Title: Myriocin and the liver lipidome of Ldlr-/- mice on a cis-unsaturated high-fat diet

Ldlr-deficient mice were fed a 60% high-fat diet made from lard and olive oil for 16 weeks, with or without myriocin added to the food. Myriocin blocks serine palmitoyltransferase, which catalyses the first step of sphingolipid synthesis, and so lowers ceramide production. Liver glycerolipids, phospholipids and cholesteryl esters were profiled by LC-MS.

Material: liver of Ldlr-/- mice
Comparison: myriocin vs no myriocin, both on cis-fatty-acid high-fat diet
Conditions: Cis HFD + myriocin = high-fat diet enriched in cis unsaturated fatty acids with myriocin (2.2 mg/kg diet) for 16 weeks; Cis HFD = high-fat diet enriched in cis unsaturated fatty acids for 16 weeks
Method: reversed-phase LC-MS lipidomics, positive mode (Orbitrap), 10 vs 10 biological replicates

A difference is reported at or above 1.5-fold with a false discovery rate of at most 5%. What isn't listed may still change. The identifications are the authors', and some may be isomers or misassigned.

Of 148 compounds compared, 3 were higher and 5 lower in “Cis HFD + myriocin” than in “Cis HFD”.

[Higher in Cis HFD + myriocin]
metabolite	fold	same_direction_in
LPC 18:3	2.1-fold	10/10
LPE 22:5	1.9-fold	10/10
CE 18:1	1.6-fold	10/10

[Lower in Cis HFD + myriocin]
metabolite	fold	same_direction_in
DG 34:2	2.2-fold	10/10
DG 34:1	2.2-fold	10/10
TG 50:3	1.9-fold	10/10
TG 50:2	1.7-fold	10/10
TG 50:4	1.6-fold	10/10

Diacylglycerols DG 34:2 and DG 34:1 and shorter triacylglycerols TG 50:2 to 50:4 fall with myriocin. LPC 18:3, LPE 22:5 and CE 18:1 rise. The groups mix male and female mice.